Nebulin-related-anchoring protein (nrap), Danio rerio

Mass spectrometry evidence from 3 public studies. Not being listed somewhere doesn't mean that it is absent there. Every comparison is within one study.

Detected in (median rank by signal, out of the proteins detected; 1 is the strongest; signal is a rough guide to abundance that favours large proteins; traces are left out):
* larval trunk [#690 of 5700 (1 study)]
* embryo [#1100 of 7700 (1 study)]
* ventricle [#3100 of 5000 (1 study)]